## Bacillus subtilis srfAC, Surfactin synthase subunit 3

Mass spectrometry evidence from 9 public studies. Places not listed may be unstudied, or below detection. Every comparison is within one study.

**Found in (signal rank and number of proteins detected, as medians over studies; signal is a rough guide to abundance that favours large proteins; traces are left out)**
pellicle biofilm [#320 of 2500 (1 study)]
cultured cells [#320 of 1700 (6 studies, 27 to 800)]

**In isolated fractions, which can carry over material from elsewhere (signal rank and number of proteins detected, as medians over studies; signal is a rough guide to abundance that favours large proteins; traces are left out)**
cultured cells, cytosol [#130 of 930 (2 studies, 110 to 150)]

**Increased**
Bacillus subtilis cultures grown in LB medium at 37 °C | 60 min at 54 °C vs before heat shock, wild type | 3.2-fold (n=3)
Bacillus subtilis cultures grown in LB medium at 37 °C | 60 min at 54 °C vs before heat shock, ymcA deletion | 2.2-fold (n=3)
Bacillus subtilis 168 cells grown in LB | transition phase vs late exponential phase, wild type | 1.7-fold (n=4)

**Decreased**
cytosolic proteins of Bacillus subtilis 168 trp+ grown in Belitsky minimal medium | 1 mM diamide for 1 h vs untreated control | 5.1-fold (n=3)
Bacillus subtilis PY79 wild-type cells | 3% ethanol (60 min) vs untreated | 1.7-fold (n=3)
Bacillus subtilis PY79 cells with clean deletion of rsbRA-rsbS and all other stressosome components | 3% ethanol (60 min) vs untreated, in stressosome deletion strain | 1.6-fold (n=3)
Bacillus subtilis PY79 cells with stop codons in rsbRA and rsbS and deletion of other stressosome components | 3% ethanol (60 min) vs untreated, in rsbRA/rsbS stop-codon strain | 2.1-fold (n=3)
Bacillus subtilis 168 cells grown in LB | ymcA deletion vs (p)ppGpp0 parent, late exponential phase | 1.7-fold (n=4)
pellicle biofilm of Bacillus subtilis NCIB 3610 | 20 h vs 8 h of biofilm growth | 7.3-fold (n=3)
pellicle biofilm of Bacillus subtilis NCIB 3610 | 32 h vs 8 h of biofilm growth | 6.3-fold (n=3)